Homo sapiens CCN family member 5 (CCN5)

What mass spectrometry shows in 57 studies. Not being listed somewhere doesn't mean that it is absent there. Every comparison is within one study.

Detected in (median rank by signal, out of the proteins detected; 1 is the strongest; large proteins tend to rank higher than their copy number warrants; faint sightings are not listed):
  mitral valve — rank 120 of 780 (1 study)
  dermis — rank 180 of 810 (1 study)
  lung fibroblasts on scaffold — rank 130 of 390 (1 study)
  aortic valve — rank 450 of 3800 (1 study)
  ovary — rank 380 of 2300 (1 study)
  urine — rank 270 of 900 (9 studies, middle half 220 to 310)
  skin — rank 570 of 3400 (5 studies, 350 to 2400)
  outer annulus fibrosus — rank 520 of 1500 (1 study)
  testis — rank 660 of 2000 (1 study)
  thoracic aorta — rank 1200 of 6800 (1 study)
  melanoma — rank 1000 of 4800 (1 study)
  carotid atherosclerotic plaque — rank 1000 of 4400 (1 study)
  sonicate fluid — rank 960 of 2700 (1 study)
  femoral artery — rank 1200 of 3600 (1 study)
  NP/inner annulus fibrosus — rank 680 of 990 (1 study)
  thrombus — rank 1100 of 2300 (1 study)
  semen — rank 940 of 1800 (1 study)
  myospheres — rank 1100 of 2500 (1 study)
  lung — rank 1600 of 4100 (6 studies, 360 to 5900)
  meninges — rank 1300 of 3100 (1 study)
  left atrial appendage — rank 1100 of 2200 (1 study)
  lymph node perfusate — rank 980 of 1500 (1 study)
  skull bone marrow — rank 1700 of 4300 (1 study)
  right atrial appendage — rank 1700 of 3900 (1 study)
  synovial fibroblasts — rank 2100 of 6000 (1 study)
  synovial membrane — rank 2300 of 7000 (1 study)
  muscle-tendon tissue — rank 1700 of 3000 (1 study)
  right atrium — rank 2400 of 5300 (1 study)
  left atrium — rank 2500 of 5300 (1 study)
  sperm — rank 2500 of 5000 (1 study)
  heart — rank 2500 of 4300 (2 studies, 1800 to 3100)
  breast — rank 3700 of 7300 (1 study)

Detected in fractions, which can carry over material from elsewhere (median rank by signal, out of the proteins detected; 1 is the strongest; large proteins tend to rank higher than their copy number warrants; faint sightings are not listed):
  ASC52telo cells, extracellular vesicles — rank 300 of 3700 (1 study)
  lung scaffold, decellularized extracellular matrix — rank 120 of 480 (1 study)
  aorta, anion exchange late peak — rank 240 of 1700 (1 study)
  aorta, whole extract — rank 280 of 2000 (1 study)
  aorta, heparin cation exchange peak — rank 290 of 1900 (1 study)
  PANC-1 cells, culture medium — rank 290 of 1600 (1 study)
  aortic valve, core matrisome extract — rank 210 of 740 (1 study)
  lung, insoluble fraction — rank 360 of 1400 (1 study)

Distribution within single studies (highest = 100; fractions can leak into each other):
  MCF7 cells 100, CAL-51 cells 24, HCC38 cells 20, MDA-MB-157 cells 19, down to SUM149PT cells 15
  stromal vascular fraction 100, white adipose tissue 85
  NCI-H1975 cells culture medium 100, NCI-H1437 cells culture medium 75, NCI-H23 cells culture medium 14
  fractions of aorta: whole extract 100, anion exchange early peak 57, anion exchange late peak 37

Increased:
  Sertoli cell only syndrome vs obstructive azoospermia with normal spermatogenesis — formalin-fixed paraffin-embedded testis biopsies from men with azoospermia — 1.7x (n=9)

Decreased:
  triple-negative breast tumor vs matched adjacent non-tumor tissue — surgically resected breast tissue from patients with triple-negative breast cancer — 2.3x (n=9)
  iPSC 201B7 vs parental dermal fibroblasts — human induced pluripotent stem cells 201B7 vs human dermal fibroblasts HDF1388 in culture — quantified only in Fibroblasts (n=3)
  lung adenocarcinoma vs matched adjacent normal lung — surgically resected lung tissue from lung adenocarcinoma patients — 3.3x (n=22)
  large cell neuroendocrine carcinoma vs adenocarcinoma — early-stage non-small cell lung cancer tumours — 1.4x (n=10)
  2 days after wounding vs 1 day after wounding — full-thickness skin biopsies from leg wounds of healthy older adults — 1.9x (n=14)
  7 days after wounding vs 1 day after wounding — full-thickness skin biopsies from leg wounds of healthy older adults — 3.3x (n=14)

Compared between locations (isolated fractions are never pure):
  anion exchange late peak vs protein extract — guanidine-HCl extracts of thoracic aortic aneurysm tissue from patients — 2.8x lower (n=3)